Title: FARSB, Phenylalanine--tRNA ligase beta subunit in Equus caballus [F6URU4]

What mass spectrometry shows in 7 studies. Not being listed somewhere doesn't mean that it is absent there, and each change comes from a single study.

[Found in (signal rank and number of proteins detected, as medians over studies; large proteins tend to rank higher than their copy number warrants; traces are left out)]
* right ventricle  rank 860 of 4600 (1 study)
* myofibroblasts  rank 840 of 3200 (1 study)
* left ventricle  rank 930 of 3600 (2 studies, 770 to 1100)
* right atrium  rank 1000 of 3900 (2 studies, 880 to 1200)
* articular cartilage  rank 900 of 3000 (1 study)
* superficial digital flexor tendon  rank 1200 of 4600 (1 study)
* common digital extensor tendon  rank 1100 of 3800 (1 study)
* deep digital flexor tendon  rank 1200 of 3900 (1 study)
* endometrium  rank 890 of 2000 (1 study)
* left atrium  rank 1200 of 3100 (3 studies, 900 to 1500)